## Drosophila melanogaster Aprt (Adenine phosphoribosyltransferase) [P12426]

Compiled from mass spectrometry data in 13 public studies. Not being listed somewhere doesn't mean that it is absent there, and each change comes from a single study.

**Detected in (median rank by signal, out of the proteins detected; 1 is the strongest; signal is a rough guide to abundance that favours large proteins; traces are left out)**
preblastoderm embryo extract; #740 of 2500 (1 study)
prepupa; #1300 of 6900 (1 study)
larva; #1300 of 5100 (2 studies, 460 to 2000)
whole body; #2000 of 4900 (2 studies, 1700 to 2300)
midgut; #1400 of 2400 (1 study)
S2R+ cells; #2100 of 4200 (1 study)
testis; #2500 of 5700 (1 study)
head; #2900 of 5300 (3 studies, 2100 to 3400)

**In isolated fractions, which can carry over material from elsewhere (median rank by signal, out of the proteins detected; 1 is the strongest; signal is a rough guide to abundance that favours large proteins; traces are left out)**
L2-4 cells, cytoplasm; #460 of 3300 (1 study)

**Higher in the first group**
dissected guts of adult male Drosophila melanogaster | P. entomophila infection (6 h) vs uninfected | 2.6× (n=5)
dissected guts of adult male Drosophila melanogaster | P. entomophila infection (16 h) vs uninfected | 2.4× (n=5)
dissected guts of adult female Drosophila melanogaster | P. entomophila infection (16 h) vs uninfected | 2.5× (n=5)

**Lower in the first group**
fat body of third instar Drosophila melanogaster larvae | POLγ exonuclease-deficient mtDNA mutator vs tamas wild-type control | 2.1× (n=4)

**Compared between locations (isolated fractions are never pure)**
Drosophila melanogaster | jump muscle vs flight muscle | 1.5× higher (n=2)